**CL 64:2**

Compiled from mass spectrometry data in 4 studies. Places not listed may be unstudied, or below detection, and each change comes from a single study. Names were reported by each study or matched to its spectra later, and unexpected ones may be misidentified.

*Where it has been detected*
BT-549 cells (Homo sapiens)	1 study
skeletal muscle (Mus musculus)	1 study
cultured cells (Mycoplasma mycoides)	1 study
cultured cells (Streptococcus pyogenes)	1 study

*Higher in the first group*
femoral muscle of male C57BL/6J mice | aged (112 weeks) vs young (8 weeks) | 3.2× (n=5)

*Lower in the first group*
human BT-549 breast cancer cells | ACSL1 siRNA vs non-targeting siRNA, both with vehicle | 2.2× (n=3)
Streptococcus pyogenes M28PF1 cultures in THY medium | FabT mutant vs wild type, grown in THY | 1.8× (n=4)
Streptococcus pyogenes M28PF1 cultures in THY-Tween medium | FabT mutant vs wild type, grown in THY-Tween | 4.8× (n=4)